MED27 (Uncharacterized protein) in Gallus gallus

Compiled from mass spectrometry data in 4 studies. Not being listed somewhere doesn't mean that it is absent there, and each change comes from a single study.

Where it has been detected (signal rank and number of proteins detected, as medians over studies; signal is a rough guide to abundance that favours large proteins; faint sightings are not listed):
DT40 cells: #3600 of 6100 (1 study)
midbrain: #3700 of 5800 (1 study)

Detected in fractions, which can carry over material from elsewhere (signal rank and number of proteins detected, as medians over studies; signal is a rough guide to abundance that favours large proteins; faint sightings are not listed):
DT40 cells, chromatin: #1700 of 5700 (1 study)

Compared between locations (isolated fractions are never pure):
Gallus gallus embryo cells; migrasomes (collagen) vs cell body: 1.5-fold lower (n=3)
Gallus gallus embryo cells; migrasomes (trypsin) vs cell body: 1.4-fold lower (n=2)